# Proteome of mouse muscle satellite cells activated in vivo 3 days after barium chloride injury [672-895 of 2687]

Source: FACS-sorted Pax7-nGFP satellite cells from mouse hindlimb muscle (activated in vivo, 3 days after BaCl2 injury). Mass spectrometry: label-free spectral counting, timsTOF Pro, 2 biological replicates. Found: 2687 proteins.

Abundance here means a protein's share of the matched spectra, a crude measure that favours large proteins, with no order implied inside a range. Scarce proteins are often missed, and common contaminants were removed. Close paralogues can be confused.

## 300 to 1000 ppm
{"Gene": "Acads", "Name": "Short-chain specific acyl-CoA dehydrogenase, mitochondrial"}
{"Gene": "Acot7", "Name": "Cytosolic acyl coenzyme A thioester hydrolase"}
{"Gene": "Adrm1", "Name": "Proteasomal ubiquitin receptor ADRM1"}
{"Gene": "Adsl", "Name": "Adenylosuccinate lyase"}
{"Gene": "Ahctf1", "Name": "Protein ELYS"}
{"Gene": "Aifm1", "Name": "Apoptosis-inducing factor 1, mitochondrial"}
{"Gene": "Aimp2", "Name": "Aminoacyl tRNA synthase complex-interacting multifunctional protein 2"}
{"Gene": "Aldh18a1", "Name": "Delta-1-pyrroline-5-carboxylate synthase"}
{"Gene": "Aldh2", "Name": "Aldehyde dehydrogenase, mitochondrial"}
{"Gene": "Ank3", "Name": "Ankyrin-3"}
{"Gene": "Anp32a", "Name": "Acidic leucine-rich nuclear phosphoprotein 32 family member A"}
{"Gene": "Anp32e", "Name": "Acidic leucine-rich nuclear phosphoprotein 32 family member E"}
{"Gene": "Ap1m1", "Name": "AP-1 complex subunit mu-1"}
{"Gene": "Ap2a2", "Name": "AP-2 complex subunit alpha-2"}
{"Gene": "Ap2m1", "Name": "AP-2 complex subunit mu"}
{"Gene": "Arpc1b", "Name": "Actin-related protein 2/3 complex subunit 1B"}
{"Gene": "Asns", "Name": "Asparagine synthetase [glutamine-hydrolyzing]"}
{"Gene": "Asph", "Name": "Aspartyl/asparaginyl beta-hydroxylase"}
{"Gene": "Atp5mf", "Name": "ATP synthase F(0) complex subunit f, mitochondrial"}
{"Gene": "Atp6v1a", "Name": "V-type proton ATPase catalytic subunit A"}
{"Gene": "Atrn", "Name": "Attractin"}
{"Gene": "Atxn2l", "Name": "Ataxin-2-like protein"}
{"Gene": "Bag6", "Name": "Large proline-rich protein BAG6"}
{"Gene": "Baiap2", "Name": "BAR/IMD domain-containing adapter protein 2"}
{"Gene": "Bax", "Name": "Apoptosis regulator BAX"}
{"Gene": "Blmh", "Name": "Bleomycin hydrolase"}
{"Gene": "Bop1", "Name": "Ribosome biogenesis protein BOP1"}
{"Gene": "Bysl", "Name": "Bystin"}
{"Gene": "C1qbp", "Name": "Complement component 1 Q subcomponent-binding protein, mitochondrial"}
{"Gene": "Casp3", "Name": "Caspase-3"}
{"Gene": "Cbx5", "Name": "Chromobox protein homolog 5"}
{"Gene": "Cdk6", "Name": "Cyclin-dependent kinase 6"}
{"Gene": "Cebpz", "Name": "CCAAT/enhancer-binding protein zeta"}
{"Gene": "Cfl2", "Name": "Cofilin-2"}
{"Gene": "Ckb", "Name": "Creatine kinase B-type"}
{"Gene": "Clic4", "Name": "Chloride intracellular channel protein 4"}
{"Gene": "Clptm1", "Name": "Putative lipid scramblase CLPTM1"}
{"Gene": "Cnpy2", "Name": "Protein canopy homolog 2"}
{"Gene": "Cops4", "Name": "COP9 signalosome complex subunit 4"}
{"Gene": "Cops5", "Name": "COP9 signalosome complex subunit 5"}
{"Gene": "Cpsf1", "Name": "Cleavage and polyadenylation specificity factor subunit 1"}
{"Gene": "Crnkl1", "Name": "Crooked neck-like protein 1"}
{"Gene": "Csrp1", "Name": "Cysteine and glycine-rich protein 1"}
{"Gene": "Ctsb", "Name": "Cathepsin B"}
{"Gene": "Ctsd", "Name": "Cathepsin D"}
{"Gene": "Cul3", "Name": "Cullin-3"}
{"Gene": "Cul4b", "Name": "Cullin-4B"}
{"Gene": "Cyb5r3", "Name": "NADH-cytochrome b5 reductase 3"}
{"Gene": "Cyfip1", "Name": "Cytoplasmic FMR1-interacting protein 1"}
{"Gene": "Cyp51a1", "Name": "Lanosterol 14-alpha demethylase"}
{"Gene": "Dap3", "Name": "Small ribosomal subunit protein mS29"}
{"Gene": "Dazap1", "Name": "DAZ-associated protein 1"}
{"Gene": "Dbi", "Name": "Acyl-CoA-binding protein"}
{"Gene": "Dbnl", "Name": "Drebrin-like protein"}
{"Gene": "Dctn1", "Name": "Dynactin subunit 1"}
{"Gene": "Dctn2", "Name": "Dynactin subunit 2"}
{"Gene": "Ddx17", "Name": "Probable ATP-dependent RNA helicase DDX17"}
{"Gene": "Ddx42", "Name": "ATP-dependent RNA helicase DDX42"}
{"Gene": "Dlst", "Name": "Dihydrolipoyllysine-residue succinyltransferase component of 2-oxoglutarate dehydrogenase complex, mitochondrial"}
{"Gene": "Dnaja1", "Name": "DnaJ homolog subfamily A member 1"}
{"Gene": "Dnm1l", "Name": "Dynamin-1-like protein"}
{"Gene": "Dnm2", "Name": "Dynamin-2"}
{"Gene": "Dstn", "Name": "Destrin"}
{"Gene": "Dync1li1", "Name": "Cytoplasmic dynein 1 light intermediate chain 1"}
{"Gene": "Ebna1bp2", "Name": "Probable rRNA-processing protein EBP2"}
{"Gene": "Ehd2", "Name": "EH domain-containing protein 2"}
{"Gene": "Eif2s2", "Name": "Eukaryotic translation initiation factor 2 subunit 2"}
{"Gene": "Eif3g", "Name": "Eukaryotic translation initiation factor 3 subunit G"}
{"Gene": "Eif5", "Name": "Eukaryotic translation initiation factor 5"}
{"Gene": "Elp1", "Name": "Elongator complex protein 1"}
{"Gene": "Elp3", "Name": "Elongator complex protein 3"}
{"Gene": "Etfb", "Name": "Electron transfer flavoprotein subunit beta"}
{"Gene": "Ezr", "Name": "Ezrin"}
{"Gene": "FAM120A", "Name": "Constitutive coactivator of PPAR-gamma-like protein 1"}
{"Gene": "Farsa", "Name": "Phenylalanine--tRNA ligase alpha subunit"}
{"Gene": "Fhl1", "Name": "Four and a half LIM domains protein 1"}
{"Gene": "Fkbp3", "Name": "Peptidyl-prolyl cis-trans isomerase FKBP3"}
{"Gene": "Ftsj3", "Name": "pre-rRNA 2'-O-ribose RNA methyltransferase FTSJ3"}
{"Gene": "Galk1", "Name": "Galactokinase"}
{"Gene": "Gls", "Name": "Glutaminase kidney isoform, mitochondrial"}
{"Gene": "Gnb1", "Name": "Guanine nucleotide-binding protein G(I)/G(S)/G(T) subunit beta-1"}
{"Gene": "Grpel1", "Name": "GrpE protein homolog 1, mitochondrial"}
{"Gene": "Gstm1", "Name": "Glutathione S-transferase Mu 1"}
{"Gene": "Gsto1", "Name": "Glutathione S-transferase omega-1"}
{"Gene": "Hars1", "Name": "Histidine--tRNA ligase, cytoplasmic"}
{"Gene": "Hat1", "Name": "Histone acetyltransferase type B catalytic subunit"}
{"Gene": "Hcfc1", "Name": "Host cell factor 1"}
{"Gene": "Hdac1", "Name": "Histone deacetylase 1"}
{"Gene": "Hdgf", "Name": "Hepatoma-derived growth factor"}
{"Gene": "Hectd1", "Name": "E3 ubiquitin-protein ligase HECTD1"}
{"Gene": "Hells", "Name": "Lymphocyte-specific helicase"}
{"Gene": "Hk1", "Name": "Hexokinase-1"}
{"Gene": "Hmgb2", "Name": "High mobility group protein B2"}
{"Gene": "Hnrnpa0", "Name": "Heterogeneous nuclear ribonucleoprotein A0"}
{"Gene": "Hnrnpdl", "Name": "Heterogeneous nuclear ribonucleoprotein D-like"}
{"Gene": "Hnrnpul2", "Name": "Heterogeneous nuclear ribonucleoprotein U-like protein 2"}
{"Gene": "Hspa14", "Name": "Heat shock 70 kDa protein 14"}
{"Gene": "Hspbp1", "Name": "Hsp70-binding protein 1"}
{"Gene": "Ipo9", "Name": "Importin-9"}
{"Gene": "Kdm1a", "Name": "Lysine-specific histone demethylase 1A"}
{"Gene": "Klc1", "Name": "Kinesin light chain 1"}
{"Gene": "Lbr", "Name": "Delta(14)-sterol reductase LBR"}
{"Gene": "Lonp1", "Name": "Lon protease homolog, mitochondrial"}
{"Gene": "Lrrfip1", "Name": "Leucine-rich repeat flightless-interacting protein 1"}
{"Gene": "Map1s", "Name": "Microtubule-associated protein 1S"}
{"Gene": "Mapk1", "Name": "Mitogen-activated protein kinase 1"}
{"Gene": "Mrto4", "Name": "mRNA turnover protein 4 homolog"}
{"Gene": "Msh6", "Name": "DNA mismatch repair protein Msh6"}
{"Gene": "Mta1", "Name": "Metastasis-associated protein MTA1"}
{"Gene": "Mta2", "Name": "Metastasis-associated protein MTA2"}
{"Gene": "Mtco2", "Name": "Cytochrome c oxidase subunit 2"}
{"Gene": "Mtdh", "Name": "Protein LYRIC"}
{"Gene": "Mvp", "Name": "Major vault protein"}
{"Gene": "Naa50", "Name": "N-alpha-acetyltransferase 50"}
{"Gene": "Nap1l4", "Name": "Nucleosome assembly protein 1-like 4"}
{"Gene": "Ndufa10", "Name": "NADH dehydrogenase [ubiquinone] 1 alpha subcomplex subunit 10, mitochondrial"}
{"Gene": "Ndufa9", "Name": "NADH dehydrogenase [ubiquinone] 1 alpha subcomplex subunit 9, mitochondrial"}
{"Gene": "Ndufb10", "Name": "NADH dehydrogenase [ubiquinone] 1 beta subcomplex subunit 10"}
{"Gene": "Ndufs3", "Name": "NADH dehydrogenase [ubiquinone] iron-sulfur protein 3, mitochondrial"}
{"Gene": "Ndufv1", "Name": "NADH dehydrogenase [ubiquinone] flavoprotein 1, mitochondrial"}
{"Gene": "Nifk", "Name": "MKI67 FHA domain-interacting nucleolar phosphoprotein"}
{"Gene": "Nln", "Name": "Neurolysin, mitochondrial"}
{"Gene": "Nme2", "Name": "Nucleoside diphosphate kinase B"}
{"Gene": "Nup107", "Name": "Nuclear pore complex protein Nup107"}
{"Gene": "Nup160", "Name": "Nuclear pore complex protein Nup160"}
{"Gene": "Pafah1b1", "Name": "Platelet-activating factor acetylhydrolase IB subunit beta"}
{"Gene": "Park7", "Name": "Parkinson disease protein 7 homolog"}
{"Gene": "Pdcd5", "Name": "Programmed cell death protein 5"}
{"Gene": "Pdha1", "Name": "Pyruvate dehydrogenase E1 component subunit alpha, somatic form, mitochondrial"}
{"Gene": "Pdlim1", "Name": "PDZ and LIM domain protein 1"}
{"Gene": "Pds5b", "Name": "Sister chromatid cohesion protein PDS5 homolog B"}
{"Gene": "Pebp1", "Name": "Phosphatidylethanolamine-binding protein 1"}
{"Gene": "Pes1", "Name": "Pescadillo homolog"}
{"Gene": "Pnp", "Name": "Purine nucleoside phosphorylase"}
{"Gene": "Poldip2", "Name": "Polymerase delta-interacting protein 2"}
{"Gene": "Polr1a", "Name": "DNA-directed RNA polymerase I subunit RPA1"}
{"Gene": "Polr2b", "Name": "DNA-directed RNA polymerase II subunit RPB2"}
{"Gene": "Ppm1g", "Name": "Protein phosphatase 1G"}
{"Gene": "Ppp4r2", "Name": "Serine/threonine-protein phosphatase 4 regulatory subunit 2"}
{"Gene": "Prdx4", "Name": "Peroxiredoxin-4"}
{"Gene": "Prkar2b", "Name": "cAMP-dependent protein kinase type II-beta regulatory subunit"}
{"Gene": "Prkcsh", "Name": "Glucosidase 2 subunit beta"}
{"Gene": "Prpf19", "Name": "Pre-mRNA-processing factor 19"}
{"Gene": "Prpf4", "Name": "U4/U6 small nuclear ribonucleoprotein Prp4"}
{"Gene": "Prps1", "Name": "Ribose-phosphate pyrophosphokinase 1"}
{"Gene": "Psma1", "Name": "Proteasome subunit alpha type-1"}
{"Gene": "Psma5", "Name": "Proteasome subunit alpha type-5"}
{"Gene": "Psmb2", "Name": "Proteasome subunit beta type-2"}
{"Gene": "Psmb3", "Name": "Proteasome subunit beta type-3"}
{"Gene": "Psmb5", "Name": "Proteasome subunit beta type-5"}
{"Gene": "Psmd5", "Name": "26S proteasome non-ATPase regulatory subunit 5"}
{"Gene": "Psmd7", "Name": "26S proteasome non-ATPase regulatory subunit 7"}
{"Gene": "Ptcd3", "Name": "Small ribosomal subunit protein mS39"}
{"Gene": "Pus7", "Name": "Pseudouridylate synthase 7 homolog"}
{"Gene": "Pvalb", "Name": "Parvalbumin alpha"}
{"Gene": "Pwp2", "Name": "Periodic tryptophan protein 2 homolog"}
{"Gene": "Pycr2", "Name": "Pyrroline-5-carboxylate reductase 2"}
{"Gene": "Rab14", "Name": "Ras-related protein Rab-14"}
{"Gene": "Rab2a", "Name": "Ras-related protein Rab-2A"}
{"Gene": "Rab5c", "Name": "Ras-related protein Rab-5C"}
{"Gene": "Rad23b", "Name": "UV excision repair protein RAD23 homolog B"}
{"Gene": "Rae1", "Name": "mRNA export factor"}
{"Gene": "Ranbp3", "Name": "Ran-binding protein 3"}
{"Gene": "Rbm19", "Name": "Probable RNA-binding protein 19"}
{"Gene": "Rbm39", "Name": "RNA-binding protein 39"}
{"Gene": "Rdx", "Name": "Radixin"}
{"Gene": "Rock2", "Name": "Rho-associated protein kinase 2"}
{"Gene": "Rpl26", "Name": "Large ribosomal subunit protein uL24"}
{"Gene": "Rpl31", "Name": "Large ribosomal subunit protein eL31"}
{"Gene": "Rpl35a", "Name": "Large ribosomal subunit protein eL33"}
{"Gene": "Rpn2", "Name": "Dolichyl-diphosphooligosaccharide--protein glycosyltransferase subunit 2"}
{"Gene": "Rprd1b", "Name": "Regulation of nuclear pre-mRNA domain-containing protein 1B"}
{"Gene": "Rps15", "Name": "Small ribosomal subunit protein uS19"}
{"Gene": "Rps23", "Name": "Small ribosomal subunit protein uS12"}
{"Gene": "Rps25", "Name": "Small ribosomal subunit protein eS25"}
{"Gene": "Rps26", "Name": "Small ribosomal subunit protein eS26"}
{"Gene": "Rps27", "Name": "Small ribosomal subunit protein eS27"}
{"Gene": "RTRAF", "Name": "RNA transcription, translation and transport factor protein"}
{"Gene": "Samm50", "Name": "Sorting and assembly machinery component 50 homolog"}
{"Gene": "Sart1", "Name": "U4/U6.U5 tri-snRNP-associated protein 1"}
{"Gene": "Sart3", "Name": "Spliceosome associated factor 3, U4/U6 recycling protein"}
{"Gene": "Sec13", "Name": "Protein SEC13 homolog"}
{"Gene": "Serpina1a/Serpina1c", "Name": "Alpha-1-antitrypsin 1-1"}
{"Gene": "Sf1", "Name": "Splicing factor 1"}
{"Gene": "Sgta", "Name": "Small glutamine-rich tetratricopeptide repeat-containing protein alpha"}
{"Gene": "Sh3bgrl", "Name": "Adapter Sh3bgrl"}
{"Gene": "Skp1", "Name": "S-phase kinase-associated protein 1"}
{"Gene": "Slc25a12", "Name": "Electrogenic aspartate/glutamate antiporter SLC25A12, mitochondrial"}
{"Gene": "Slc25a24", "Name": "Mitochondrial adenyl nucleotide antiporter SLC25A24"}
{"Gene": "Slc3a2", "Name": "Amino acid transporter heavy chain SLC3A2"}
{"Gene": "Slk", "Name": "STE20-like serine/threonine-protein kinase"}
{"Gene": "Snrpa1", "Name": "U2 small nuclear ribonucleoprotein A'"}
{"Gene": "Snu13", "Name": "NHP2-like protein 1"}
{"Gene": "Sod1", "Name": "Superoxide dismutase [Cu-Zn]"}
{"Gene": "Son", "Name": "Protein SON"}
{"Gene": "Spr", "Name": "Sepiapterin reductase"}
{"Gene": "Srl", "Name": "Sarcalumenin"}
{"Gene": "Srrt", "Name": "Serrate RNA effector molecule homolog"}
{"Gene": "Srsf6", "Name": "Serine/arginine-rich splicing factor 6"}
{"Gene": "Supt6h", "Name": "Transcription elongation factor SPT6"}
{"Gene": "Tcea1", "Name": "Transcription elongation factor A protein 1"}
{"Gene": "Tcof1", "Name": "Treacle protein"}
{"Gene": "Thoc2", "Name": "THO complex subunit 2"}
{"Gene": "Thrap3", "Name": "Thyroid hormone receptor-associated protein 3"}
{"Gene": "Timm8a1", "Name": "Mitochondrial import inner membrane translocase subunit Tim8 A"}
{"Gene": "Tm9sf2", "Name": "Transmembrane 9 superfamily member 2"}
{"Gene": "Tmed10", "Name": "Transmembrane emp24 domain-containing protein 10"}
{"Gene": "Tmsb10", "Name": "Thymosin beta-10"}
{"Gene": "Tnpo3", "Name": "Transportin-3"}
{"Gene": "Trip12", "Name": "E3 ubiquitin-protein ligase TRIP12"}
{"Gene": "Txnrd1", "Name": "Thioredoxin reductase 1, cytoplasmic"}
{"Gene": "U2af2", "Name": "Splicing factor U2AF 65 kDa subunit"}
{"Gene": "Uba2", "Name": "SUMO-activating enzyme subunit 2"}
{"Gene": "Ube2v1", "Name": "Ubiquitin-conjugating enzyme E2 variant 1"}
{"Gene": "Ubtf", "Name": "Nucleolar transcription factor 1"}
{"Gene": "Uchl3", "Name": "Ubiquitin carboxyl-terminal hydrolase isozyme L3"}
{"Gene": "Uso1", "Name": "General vesicular transport factor p115"}
{"Gene": "Usp47", "Name": "Ubiquitin carboxyl-terminal hydrolase 47"}
{"Gene": "Usp7", "Name": "Ubiquitin carboxyl-terminal hydrolase 7"}
{"Gene": "Usp9x", "Name": "Ubiquitin carboxyl-terminal hydrolase 9X"}
{"Gene": "Wdr46", "Name": "WD repeat-containing protein 46"}
{"Gene": "Wdr77", "Name": "Methylosome protein WDR77"}
{"Gene": "Ybx3", "Name": "Y-box-binding protein 3"}
{"Gene": "Zfr", "Name": "Zinc finger RNA-binding protein"}